# Bos taurus RAB11FIP5 – Rab11 family-interacting protein 5

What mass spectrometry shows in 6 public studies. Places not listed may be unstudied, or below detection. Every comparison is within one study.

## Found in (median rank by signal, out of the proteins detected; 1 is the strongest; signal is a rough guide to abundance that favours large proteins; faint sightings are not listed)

  MDBK cells	no. 880 of 3100 (1 study)
  MDBK cells (Bos taurus with Caprine alphaherpesvirus 1)	no. 940 of 3100 (1 study)
  kidney	no. 1500 of 5200 (1 study)
  granulosa cells	no. 2000 of 4100 (1 study)
  arcuate nucleus	no. 2200 of 4300 (1 study)
  testis	no. 2800 of 4400 (1 study)
  myoblasts	no. 3000 of 4800 (1 study)